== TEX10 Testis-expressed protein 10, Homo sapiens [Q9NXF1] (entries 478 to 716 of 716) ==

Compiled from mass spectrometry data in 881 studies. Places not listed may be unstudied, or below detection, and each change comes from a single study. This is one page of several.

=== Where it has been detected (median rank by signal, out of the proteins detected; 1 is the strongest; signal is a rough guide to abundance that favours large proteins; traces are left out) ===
EGI-1 cells; no. 3200 of 5800 (1 study)
hepatocytes; no. 3000 of 5200 (2 studies, 2900 to 3100)
SK-N-BE(2)-C cells; no. 2900 of 4700 (1 study)
breast tumor; no. 3200 of 5700 (2 studies, 3000 to 3400)
myotubes; no. 3000 of 4800 (1 study)
breast; no. 3500 of 6600 (2 studies, 2000 to 4900)
HFF cells infected with parasites (Toxoplasma gondii with Homo sapiens); no. 2700 of 4000 (1 study)
AGS cells; no. 3100 of 5300 (3 studies, 1100 to 3200)
renal proximal tubular epithelial cells; no. 3700 of 7500 (1 study)
451Lu cells; no. 2700 of 4000 (1 study)
NCI-H292 cells; no. 3400 of 6000 (1 study)
brain organoids (Homo sapiens with Oropouche virus); no. 3200 of 5200 (1 study)
CaOV3 cells; no. 3100 of 5000 (1 study)
CD4+ CAR-T cells; no. 3200 of 5100 (1 study)
renal proximal tubular epithelial cells (Homo sapiens with BK polyomavirus); no. 3900 of 7500 (1 study)
coronary artery endothelial cells; no. 3100 of 4800 (1 study)
LS174T cells; no. 3500 of 6000 (1 study)
CD4+CCR6+ T cells; no. 3200 of 5000 (1 study)
melanoma; no. 3900 of 7400 (2 studies, 3200 to 4700)
lung tumor; no. 3800 of 6800 (2 studies, 3200 to 4300)
Capan-2 cells; no. 3200 of 4900 (1 study)
IMR-90 cells; no. 3900 of 7500 (1 study)
Jurkat cells; no. 3800 of 6800 (11 studies, middle half 3100 to 4000)
tonsil; no. 3200 of 5000 (1 study)
kidney; no. 3300 of 5200 (2 studies, 2300 to 4300)
liver metastasis; no. 3900 of 7000 (1 study)
head and neck squamous cell carcinoma tumor; no. 4400 of 9200 (1 study)
pericytes; no. 3700 of 6500 (1 study)
2-cell embryo; no. 3700 of 6100 (1 study)
LP-1 cells; no. 4300 of 8100 (1 study)
bronchial epithelial cells; no. 3600 of 5500 (1 study)
OPM-2 cells; no. 4300 of 8100 (1 study)
VL-17A cells; no. 3800 of 6100 (1 study)
intestinal organoid monolayers (Homo sapiens with microbial community); no. 3900 of 6300 (1 study)
thoracic aorta; no. 4000 of 6800 (1 study)
placenta barrier model; no. 4100 of 7000 (1 study)
THP-1 macrophages (Homo sapiens with Vaccinia virus); no. 4200 of 7200 (1 study)
microglia; no. 4200 of 7200 (1 study)
NCI-H2030 cells; no. 4000 of 6200 (1 study)
liver; no. 3700 of 5300 (5 studies, 3100 to 3800)
liver spheroids; no. 3900 of 5900 (1 study)
pancreatic neuroendocrine neoplasm; no. 4200 of 7000 (1 study)
low-grade serous ovarian carcinoma cell lines; no. 3700 of 5500 (1 study)
bronchial epithelial cells (Homo sapiens with Severe acute respiratory syndrome coronavirus 2); no. 3700 of 5400 (1 study)
pericytes (Homo sapiens with Human immunodeficiency virus 1 with Severe acute respiratory syndrome coronavirus 2); no. 4100 of 6500 (1 study)
tumor; no. 4100 of 6200 (1 study)
pericytes (Homo sapiens with Severe acute respiratory syndrome coronavirus 2); no. 4200 of 6500 (1 study)
skin organoid epidermis; no. 4500 of 7100 (1 study)
transplanted colon organoids; no. 4500 of 6700 (1 study)
colorectal tumor; no. 5000 of 8000 (2 studies, 4200 to 5800)
TT cells; no. 5200 of 8100 (1 study)
white matter; no. 4800 of 6900 (1 study)
colon goblet cells; no. 4700 of 6800 (1 study)
kidney tubulointerstitium; no. 4800 of 6800 (1 study)

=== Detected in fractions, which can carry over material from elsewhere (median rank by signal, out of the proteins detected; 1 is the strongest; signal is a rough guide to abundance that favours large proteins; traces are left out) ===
RPE1 cells, chromatin; no. 190 of 4600 (1 study)
foreskin fibroblasts, nucleus; no. 320 of 4500 (1 study)
Huh7 cells, nucleus; no. 330 of 4200 (1 study)
HEK293 cells, polysome fractions 9-10; no. 340 of 2900 (1 study)
MCF7 cells, extracellular vesicles; no. 210 of 940 (1 study)
pancreatic cancer cell lines, nucleus; no. 370 of 2800 (1 study)
myeloma cell lines, cell surface; no. 210 of 850 (1 study)
HEK293F cells, nucleus; no. 550 of 5100 (1 study)
naive pluripotent stem cells, chromatin; no. 640 of 5600 (1 study)
ARH-77 cells, cell surface; no. 460 of 2500 (1 study)
HEK293 cells, Sarkosyl-soluble fraction; no. 580 of 3300 (1 study)
KBM-7 cells, chromatin; no. 580 of 3200 (1 study)
HEK293T cells, microsomes; no. 850 of 6400 (1 study)
HEK293 cells, chromatin; no. 740 of 4500 (1 study)
HCT116 cells, nucleus; no. 670 of 3700 (2 studies, 420 to 930)
HAP1 cells, nucleus; no. 550 of 2400 (1 study)
metastatic melanoma tissue, extracellular vesicles; no. 870 of 6000 (1 study)
MIA PaCa-2 cells, membranes; no. 560 of 2300 (1 study)
iPSC-derived cortical neurons, insoluble fraction; no. 680 of 3200 (1 study)
rhabdomyosarcoma cells, membranes; no. 810 of 4500 (1 study)
AMO-1 cells, cell surface; no. 670 of 3000 (2 studies, 520 to 820)
KOPN-8 cells, cell surface; no. 580 of 2100 (1 study)
RPMI 8226 cells, cell surface; no. 760 of 3400 (1 study)
RS4;11 cells, cell surface; no. 680 of 2600 (1 study)
SK-BR-3 cells, membranes; no. 660 of 2500 (1 study)
HEK293 cells, polysome fractions 11-20; no. 640 of 2300 (1 study)
fibroblasts, nucleus; no. 1100 of 6600 (1 study)
fibroblasts, nucleus (Homo sapiens with Murine respirovirus); no. 1100 of 6600 (1 study)
BEL-1 cells, cell surface; no. 660 of 2300 (1 study)
U2OS cells, chromatin; no. 840 of 3600 (2 studies, 510 to 1200)
kidney organoids, extracellular matrix; no. 910 of 3500 (1 study)
PNT2 cells, membranes; no. 900 of 3000 (1 study)
BEAS-2B cells, nucleus; no. 1000 of 3600 (1 study)
H1299 cells, nuclear inclusions; no. 990 of 3300 (1 study)
LAPC-4 cells, extracellular vesicles; no. 1300 of 5600 (1 study)
HEK293T cells, extracellular vesicles; no. 1200 of 4200 (1 study)
iPSC-derived cardiac fibroblast matrix, decellularized extracellular matrix; no. 1400 of 5700 (1 study)
IMR-90 cells, insoluble fraction; no. 2000 of 7300 (1 study)

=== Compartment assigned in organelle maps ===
nucleus; U2OS cells, NCI-H1568 cells, NCI-H1975 cells, NCI-H2009 cells, NCI-H727 cells, Flp-In 293 cells, liver, HEK293 cells, SGBS adipocytes, iNeurons, HCT116 cells, CFBE41o- cells
nucleus, including nucleolus; HCC827 cells, MCF7 cells, NCI-H322 cells, U251 cells

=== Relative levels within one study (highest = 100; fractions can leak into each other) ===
biliary tract cancer cell lines 100, soft tissue cancer cell lines 78, pleura cancer cell lines 75, thyroid cancer cells 74, down to autonomic ganglia cancer cell lines 33
hepatic stellate cells 100, liver sinusoidal endothelial cells 66, Kupffer cells 56, hepatocytes 29
induced pluripotent stem cells 100, embryoid bodies 77, foreskin fibroblasts 56
induced pluripotent stem cells 100, RKO cells 68, HT-29 cells 37
embryonic stem cells 100, embryoid bodies 86, foreskin fibroblasts 54
KOPN-8 cells cell surface 100, RS4;11 cells cell surface 85, BEL-1 cells cell surface 73, SEM cells cell surface 61, down to BV-173 cells cell surface 24
RS4;11 cells 100, HL-60 cells 100, HEL92.1.7 cells 92, SD-1 cells 79, down to MM6 cells 34
KYSE-270 cells 100, SU.86.86 cells 41, COR-L24 cells 16, TT cells 3
2102Ep cells 100, embryonic stem cells 54, foreskin fibroblasts 39
induced pluripotent stem cells 100, iPSC-derived endothelial cells 22, HUVEC 18
HEK293T cells 100, CAL-33 cells 99, SK-N-AS cells 77, Jurkat cells 42
BLM cells 100, NCI-H1975 cells 94, SK-MEL-147 cells 84, SK-MEL-2 cells 83, down to Jurkat cells 21
MIA PaCa-2 cells 100, HPAC cells 54, Panc 10.05 cells 40, PANC-1 cells 25, down to SW1990 cells 20
A2780 cells 100, KURAMOCHI cells 71, ES-2 cells 67, NIH:OVCAR-3 cells 66, down to SK-OV-3 cells 32
fractions of neural stem cells: nucleus 100, whole 34, cytosol 17
fractions of HEK293T cells: microsomes 100, REEP5-positive ER membrane vesicles 52, whole 34
fractions of HEK293T cells: microsomes 100, SEC61b-positive ER membrane vesicles 42, whole 37

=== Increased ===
development group (neonates and infants) vs children and adults [brain microvessels isolated from post-mortem human cortex]: 2.9× (n=10)
colon tumour vs non-tumour mucosa [extracellular vesicles isolated from the interstitium of human colon tissue]: 2.1× (n=10)
colorectal cancer tumor vs adjacent normal tissue [colon tissue from colorectal cancer patients]: 1.7× (n=45)
MG132 vs untreated, in wild type [mitochondria isolated from human HEK293 cells]: 2.3× (n=3)
iPSC 201B7 vs parental dermal fibroblasts [human induced pluripotent stem cells 201B7 vs human dermal fibroblasts HDF1388 in culture]: 2.7× (n=3)
day 7 of differentiation vs day 0 iPSCs [human Ff-I01 iPSCs differentiated into hepatocyte-like cells in 2D culture]: 1.3× (n=3)
chronic BRAF-inhibitor resistant vs parental, both DMSO-treated [human K029A melanoma cells]: 1.3× (n=3)
differentiation day 3 (72 h) vs proliferating myoblasts (day -1) [immortalized human KM155C25 skeletal muscle satellite cells]: 1.3× (n=3)
differentiation day 4 (96 h) vs proliferating myoblasts (day -1) [immortalized human KM155C25 skeletal muscle satellite cells]: 1.4× (n=3)
hepatocellular carcinoma tumor vs adjacent non-tumor tissue [liver tissue from patients with hepatocellular carcinoma]: 1.7× (n=124)
lymphocyte-rich hepatocellular carcinoma vs adjacent normal tissue [formalin-fixed paraffin-embedded liver tissue from patients with hepatocellular carcinoma]: 1.9× (n=13)
PRLX-93936 (500 nM, 10 h) vs DMSO [human PANC-1 pancreatic cancer cells]: 1.5× (n=3)
late-stage vs early-stage model [bioprinted 3D vascularized placenta barrier tissue models made from primary human trophoblasts and stroma cells]: 3.7× (n=3)
day 18 vs day 0 of neuronal induction, 3D culture [human ReNcell neural stem cells differentiated into neurons]: 1.4× (n=2)
Semliki Forest virus infection vs mock [human THP-1 cells]: 1.5× (n=4)
MVA infection (12 h) vs mock-infected (12 h) [PMA-differentiated human THP-1 macrophages]: 1.3× (n=2)
TA shRNA knockdown vs no knockdown, both with doxycycline for 9 days [human WaGa Merkel cell carcinoma cells]: 1.6× (n=3)
TA shRNA knockdown vs wild type (10 days) [human WaGa Merkel cell carcinoma cells]: 1.9× (n=3)

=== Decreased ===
24 h after induction vs uninduced, both DMSO vehicle [chromatin fraction of human BLaER1 cells]: 2× (n=3)
RS-35d (20 µM, 24 h) vs DMSO vehicle [human BxPC-3 pancreatic ductal adenocarcinoma cells]: 1.6× (n=3)
hESC-macrophage engraftment vs no macrophages, day 3 [engineered cardiac microtissues from human embryonic stem cell-derived cardiomyocytes and fibroblasts]: 1.6× (n=7)
day 70 vs day 0 of differentiation [human cerebral organoids derived from stem cells]: 1.3× (n=4)
cortical organoids (IDMA medium) vs undifferentiated iPSCs [10-week cortical organoids differentiated from human induced pluripotent stem cells vs human induced pluripotent stem cells (UCLiOO017-A-1 line)]: 1.8× (n=3)
embryoid bodies vs iPSCs [embryoid bodies differentiated from human hi12 iPSCs vs human hi12 induced pluripotent stem cells]: 1.3× (n=3)
CSC-enriched spheroids in serum-free 3D culture vs adherent parental cells in serum-containing medium [human HCT116 colorectal cancer cells]: 4.1× (n=3)
day 12 of hepatogenic differentiation vs day 0 undifferentiated [human induced pluripotent stem cells undergoing hepatogenic differentiation]: 2.4× (n=4)
day 20 of HC3X differentiation vs day 0 undifferentiated [human induced pluripotent stem cells undergoing hepatogenic differentiation]: 3.2× (n=4)
PSTK knockout vs wild type [human HT-1080 cells]: 2.5× (n=5)
PSTK knockout vs wild type, both treated with BSO [human HT-1080 cells]: 2.5× (n=5)
25 µM mitragynine (24 h) vs DMSO vehicle [human HT-29 colorectal adenocarcinoma cells]: 2.4× (n=5)
50 µM mitragynine (24 h) vs DMSO vehicle [human HT-29 colorectal adenocarcinoma cells]: 1.8× (n=5)
induced hepatocytes vs iPSCs, both control [induced hepatocytes differentiated from human iPSCs in culture vs human induced pluripotent stem cells]: 1.7× (n=5)
day 2 vs day 0 of neuronal differentiation [H9 human embryonic stem cells differentiating into induced neurons by NGN2 induction]: 1.4× (n=2)
day 8 vs day 0 of neuronal differentiation [H9 human embryonic stem cells differentiating into induced neurons by NGN2 induction]: 1.7× (n=2)
day 10 vs day 0 of neuronal differentiation [H9 human embryonic stem cells differentiating into induced neurons by NGN2 induction]: 1.8× (n=2)
day 12 vs day 0 of neuronal differentiation [H9 human embryonic stem cells differentiating into induced neurons by NGN2 induction]: 1.5× (n=2)
9 days of differentiation vs undifferentiated iPSCs [human iPSC-derived NGN2-induced glial-free excitatory neurons (igNeurons) differentiated from iPSCs]: 2.7× (n=3)
day 40 neurons vs undifferentiated iPSCs [human iPSC-derived NGN2-induced glial-free excitatory neurons (igNeurons) differentiated from iPSCs]: 7.7× (n=3)
iPSC-derived endothelial cells (day 21) vs undifferentiated iPSCs [human iPSC-derived endothelial cells vs human induced pluripotent stem cells]: 3.3× (n=3)
day 17 of differentiation vs day 0 [human induced pluripotent stem cells differentiated into keratinocytes in culture]: 1.7× (n=5)
day 10 of neuronal differentiation vs undifferentiated iPSCs [human KOLF2.1J iPSCs differentiated into neurons in culture]: 1.6× (n=5)
day 14 of neuronal differentiation vs undifferentiated iPSCs [human KOLF2.1J iPSCs differentiated into neurons in culture]: 1.7× (n=5)
day 21 of neuronal differentiation vs undifferentiated iPSCs [human KOLF2.1J iPSCs differentiated into neurons in culture]: 1.7× (n=5)
day 28 of neuronal differentiation vs undifferentiated iPSCs [human KOLF2.1J iPSCs differentiated into neurons in culture]: 2.1× (n=5)
hepatocellular carcinoma vs intrahepatic cholangiocarcinoma on normal liver [fresh-frozen tumour tissue from patients with liver or bile duct cancers]: 2.7× (n=6)
classical Hodgkin lymphoma cells vs germinal centre B cells [laser-microdissected cells from FFPE lymph node tissue of a patient with composite lymphoma]: 3.9× (n=4, technical repeats)
classical Hodgkin lymphoma cells vs small lymphocytic lymphoma cells [laser-microdissected cells from FFPE lymph node tissue of a patient with composite lymphoma]: 4.1× (n=4, technical repeats)
co-culture with neural progenitor cells vs spheroids alone [human MCF-7 breast cancer cells FACS-sorted from 3D spheroids]: 1.5× (n=4)
day 21 neural stem cells vs day 0 iPSCs [3D neural stem cell spheroids derived from human SBAD2 iPSCs by neural induction vs human SBAD2 induced pluripotent stem cells]: 1.8× (n=5)
PC3 prostate cancer cells vs benign RWPE-1 cells, both in MEM [human PC3 prostate cancer cells vs human RWPE-1 benign prostate epithelial cells]: 1.7× (n=3)
day 8 vs day 0 of neuronal induction, 2D culture [human ReNcell neural stem cells differentiated into neurons]: 1.3× (n=2)
day 18 vs day 0 of neuronal induction, 2D culture [human ReNcell neural stem cells differentiated into neurons]: 1.3× (n=2)

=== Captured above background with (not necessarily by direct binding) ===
BRD9-TurboID vs mCherry-TurboID control [streptavidin pull-downs of biotinylated proteins from human A549 cells expressing BRD9-TurboID vs streptavidin pull-downs of biotinylated proteins from human A549 cells expressing mCherry-TurboID]: 3.1× (n=3)
GFP-ELOF1 pull-down vs GFP alone, untreated [GFP pull-downs from chromatin-enriched fractions of human cells]: 15× (n=4)
GFP-ELOF1 pull-down vs GFP alone, after UV [GFP pull-downs from chromatin-enriched fractions of human cells]: 22× (n=4)
mutant GFP-ELOF1 pull-down vs GFP alone, untreated [GFP pull-downs from chromatin-enriched fractions of human cells]: 32× (n=4)
mutant GFP-ELOF1 pull-down vs GFP alone, after UV [GFP pull-downs from chromatin-enriched fractions of human cells]: 46× (n=4)
HMGN5-GFP pull-down vs GFP alone [anti-GFP pull-downs from human Flp-In cells expressing GFP, induced with doxycycline]: 15× (n=3)
BirA*-ALKBH5 pull-down vs BirA* alone [streptavidin BioID pull-downs from human HEK293 T-REx Flp-In cells]: 2.1× (n=3)
ADAR1 p110 wild-type bait vs GFP control bait, no interferon [tagged-bait pull-downs from human Flp-In T-REx 293 cells]: quantified only in p110 WT untreated (n=3)
ADAR1 p110 wild-type bait vs GFP control bait, interferon treated [tagged-bait pull-downs from human Flp-In T-REx 293 cells]: quantified only in p110 WT IFN (n=3)
ADAR1 p150 wild-type bait vs GFP control bait, interferon treated [tagged-bait pull-downs from human Flp-In T-REx 293 cells]: quantified only in p150 WT IFN (n=3)
BirA-ADAR1 p110 vs BirA-GFP, both poly(I:C) treated [BioID proximity-labeling pull-downs from human Flp-In T-REx 293 cells]: quantified only in p110 poly(I:C) (n=3)
ZCCHC4-GFP pull-down vs GFP alone [anti-GFP pull-downs from human HEK293 cells expressing ZCCHC4-GFP vs anti-GFP pull-downs from human HEK293 cells expressing GFP]: 2.8× (n=6)
GFP-METTL9 pull-down vs GFP alone [GFP-Trap pull-downs from human HEK-293 T-REx Flp-In cells]: quantified only in GFP-METTL9 (n=3)
KAT6A wild-type pull-down vs GFP alone [anti-FLAG pull-downs from human HEK293 cells stably expressing FLAG-HA-tagged proteins]: quantified only in KAT6A wild-type (n=2)
KAT6A WH1 KQ-AA mutant pull-down vs GFP alone [anti-FLAG pull-downs from human HEK293 cells stably expressing FLAG-HA-tagged proteins]: quantified only in KAT6A WH1 mutant (n=3)
EPOP L40A pull-down vs GFP alone [anti-FLAG pull-downs from human HEK293 cells stably expressing FLAG-HA-EPOP vs anti-FLAG pull-downs from human HEK293 cells stably expressing FLAG-HA-GFP]: quantified only in EPOP L40A (n=4)
Flag-GNL3 pull-down vs Flag vector control pull-down [anti-Flag pull-downs from human HEK293 cells stably expressing Flag vector or Flag-GNL3]: quantified only in Flag-GNL3 (n=3)
wild-type eGFP-FUS co-IP vs FLAG-eGFP control co-IP [anti-GFP co-IPs from human HEK293T cells expressing eGFP-tagged proteins]: quantified only in WT FUS (n=3)
ZBTB11-GFP pull-down vs GFP alone [anti-GFP chromatin pull-downs from human HEK293T cells with doxycycline-induced GFP-tagged protein]: quantified only in ZBTB11-GFP (n=2)
ZBTB7A-GFP pull-down vs GFP alone [anti-GFP chromatin pull-downs from human HEK293T cells with doxycycline-induced GFP-tagged protein]: quantified only in ZBTB7A-GFP (n=2)
TRMT112-BirA* pull-down vs eGFP-BirA* [BioID streptavidin pull-downs from human HEK293T cells]: 2.5× (n=5)
CEP70 CC1-2 fragment pull-down vs RAF1 control pull-down [anti-FLAG pull-downs from human HEK293T cells transfected with N-terminal Strep-Flag-tagged constructs]: 4× (n=6)
MBD3-3xFLAG pull-down vs untagged control pull-down [anti-FLAG pull-downs from nuclear extract of human induced pluripotent stem cells]: quantified only in MBD3-FLAG (n=3)
EV RNA-tagged pull-down vs control, 3 h co-incubation [RNA-binding protein pull-downs from human Jurkat T cells co-incubated with EVs from RBE cells]: quantified only in EV RNA 3 h (n=3)
EV RNA-tagged pull-down vs control, 5 h co-incubation [RNA-binding protein pull-downs from human Jurkat T cells co-incubated with EVs from RBE cells]: quantified only in EV RNA 5 h (n=3)
IRF9-TurboID vs TurboID-GFP, both with IFN-α2 for 20 min [streptavidin pull-downs of biotinylated proteins from human MRC-5/hTERT lung fibroblasts expressing TurboID fusions]: quantified only in IRF9 20 min (n=3)
IRF9-TurboID vs TurboID-GFP, both with IFN-α2 for 120 min [streptavidin pull-downs of biotinylated proteins from human MRC-5/hTERT lung fibroblasts expressing TurboID fusions]: 16× (n=3)
EVI1 IP vs IgG IP, in 4x PLASS control cells [anti-EVI1 immunoprecipitates from nuclear lysates of human MUTZ3 cells vs IgG control immunoprecipitates from nuclear lysates of human MUTZ3 cells]: quantified only in EVI1 IP PLASS (n=3)
EVI1 IP vs IgG IP, in 4x PLDLS cells [anti-EVI1 immunoprecipitates from nuclear lysates of human MUTZ3 cells vs IgG control immunoprecipitates from nuclear lysates of human MUTZ3 cells]: quantified only in EVI1 IP PLDLS (n=3)
anti-PCGF6 pull-down vs rabbit IgG, DMSO-treated cells [RIME pull-downs from human OCI-Ly7 lymphoma cells]: quantified only in PCGF6 DMSO (n=4)
TurboID-TRIM52 pull-down vs TurboID-EGFP pull-down, both untreated [streptavidin pull-downs of biotinylated proteins from human RKO cells expressing TurboID-TRIM52 vs streptavidin pull-downs of biotinylated proteins from human RKO cells expressing TurboID-EGFP]: 4.2× (n=3)
TurboID-TRIM52 pull-down vs TurboID-EGFP pull-down, both with epoxomicin [streptavidin pull-downs of biotinylated proteins from human RKO cells expressing TurboID-TRIM52 vs streptavidin pull-downs of biotinylated proteins from human RKO cells expressing TurboID-EGFP]: 3.2× (n=3)
UVC-irradiated EdU-labelled vs non-irradiated EdU-labelled [anti-EdU/streptavidin pull-downs of repaired chromatin from hTert-immortalised human skin fibroblasts]: 2.2× (n=3)
UVC-irradiated EdU-labelled vs UVC-irradiated unlabelled [anti-EdU/streptavidin pull-downs of repaired chromatin from hTert-immortalised human skin fibroblasts]: 2.1× (n=3)
NS5 BioID vs negative control [BioID proximity-labelled proteins from human T-REx HEK293 cells]: 5.7× (n=4)
PARP1-GFP pull-down vs GFP alone, unirradiated [anti-GFP pull-downs from human U2OS (FRT) cells expressing GFP-tagged proteins]: quantified only in PARP1 (n=4)
PARP1-GFP pull-down vs GFP alone, both UV-C irradiated [anti-GFP pull-downs from human U2OS (FRT) cells expressing GFP-tagged proteins]: quantified only in PARP1, UV (n=4)
YFP-PML pull-down vs wild-type control pull-down, both untreated [anti-GFP nanobody pull-downs from nuclear extracts of human U2OS cells]: 3.8× (n=4)
YFP-PML pull-down vs wild-type control pull-down, both treated with 1 uM arsenic for 2 h [anti-GFP nanobody pull-downs from nuclear extracts of human U2OS cells]: 5.1× (n=4)
anti-SUMO2/3 IP vs control IgG IP, in SENP3 knockout cells [immunoprecipitates from human U2OS cells]: quantified only in KO SUMO2/3 IP (n=3)
ZNF436-TurboID pull-down vs GFP control pull-down, both with biotin [streptavidin pull-downs from human embryonic stem cell-derived ventricular cardiomyocytes]: 2.3× (n=2)

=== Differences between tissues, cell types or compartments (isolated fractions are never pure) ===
embryonal carcinoma cells vs foreskin fibroblasts [Homo sapiens]: 2.6× higher (n=3)
nucleus vs cytosol, resting cells [Homo sapiens CD4+ T cells]: 11× higher (n=3)
isolated cerebral vessels vs bulk cortical tissue [cortical brain tissue of healthy adult humans]: 6.4× higher (n=4)
nucleus vs cytoplasm in mock-infected cells [Homo sapiens cultured cells]: 77× higher (n=4)
FOXJ1-positive vs FOXJ1-negative epithelium [laser-microdissected epithelial cells from human fallopian tube lesions and high-grade serous carcinoma]: 1.6× lower (n=25)
fibroblasts vs embryonic stem cells [Homo sapiens]: 1.6× lower (n=3)
fibroblasts vs iPSCs [Homo sapiens]: 1.8× lower (n=3)
foreskin fibroblasts vs H9 embryonic stem cells [Homo sapiens]: 1.8× lower (n=3)
foreskin fibroblasts vs HS980 embryonic stem cells [Homo sapiens]: 1.6× lower (n=3)
nuclear vs cytoplasmic fraction, mock-infected [Homo sapiens foreskin fibroblasts]: quantified only in Nucleus mock (n=3)
HCT116 vs HCT15 cells, both with BSA vehicle [Homo sapiens]: 1.9× lower (n=6)
nuclear fraction vs cytoplasmic fraction [Homo sapiens HEK293F cells]: 45× higher (n=4)
microsomes vs cell lysate [human HEK293T cells expressing cleavable epitope-tagged REEP5]: 2.8× higher (n=3)
microsomes vs cell lysate [human HEK293T cells expressing cleavable epitope-tagged SEC61b]: 2.3× higher (n=3)
hepatic stellate cells vs hepatocytes [Homo sapiens]: 3.6× higher (n=3)
HT-29 cells vs iPSCs [Homo sapiens]: 2.6× lower (n=3)
HUVECs vs iPSCs [Homo sapiens]: 4.8× lower (n=3)
neurites vs somata, wild-type ZNF804A [Homo sapiens iPSC-derived cortical neurons]: 2.5× lower (n=5)
KURAMOCHI vs CAOV3 cells [Homo sapiens]: 1.6× higher (n=6)
liver sinusoidal endothelial cells vs hepatocytes [Homo sapiens]: 2.3× higher (n=3)
nucleus vs whole cell input [human neural stem cells]: 2.7× higher (n=4)
nucleus vs cytosol [human neural stem cells]: 5.6× higher (n=4)
RKO cells vs iPSCs [Homo sapiens]: 1.4× lower (n=3)

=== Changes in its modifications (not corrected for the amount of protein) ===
T29 phosphorylation (Q9NXF1): 30 min anti-IgM stimulation vs unstimulated, both with DMSO solvent [human BL-2 Burkitt lymphoma cells]: 1.5× lower (n=2)
T29 phosphorylation (Q9NXF1): 10% serum (10 min) vs untreated [human cardiac myocytes (HCM) in culture]: 2.2× higher (n=4)
T29 phosphorylation (Q9NXF1): MRTX1257 (24 h) vs DMSO [human MIA PaCa-2 pancreatic cancer cells]: 1.9× lower (n=4)
T29 phosphorylation (Q9NXF1): cisplatin for 24 h vs untreated, V5-CT45 cells [human OVCAR5 ovarian cancer cells]: quantified only in CT45 cisplatin 24h (n=4)
T29 phosphorylation (Q9NXF1): vvDD-IL2 vaccinia virus infection vs mock [human PANC-1 pancreatic carcinoma cells]: 1.9× lower (n=4)
T29 phosphorylation (Q9NXF1): DYRK1B-SFB overexpression (doxycycline, 36 h) vs DYRK1B control line [human RPE1 epithelial cells]: 2.6× higher (n=2)
T29 phosphorylation (Q9NXF1): DYRK1A(WT)-SFB overexpression vs parental [human RPE-1 retinal pigment epithelial cells]: 6× higher (n=4)
T29 phosphorylation (Q9NXF1): kinase-dead DYRK1A(K188R)-SFB vs wild-type DYRK1A-SFB overexpression [human RPE-1 retinal pigment epithelial cells]: 5.3× lower (n=4)
T29 phosphorylation (Q9NXF1): 4 days vs 0 min of differentiation [human pluripotent stem cells differentiating into cerebral organoids]: 1.7× lower (n=4)
T29 phosphorylation (Q9NXF1): 8 days vs 0 min of differentiation [human pluripotent stem cells differentiating into cerebral organoids]: 1.7× lower (n=4)
T29 phosphorylation (Q9NXF1): LB-100 (4 µM, 12 h) vs untreated [human SW-480 colorectal adenocarcinoma cells]: 2.6× higher (n=4)
T31 phosphorylation (Q9NXF1): DYRK1B-SFB overexpression (doxycycline, 36 h) vs DYRK1B control line [human RPE1 epithelial cells]: 2.1× higher (n=2)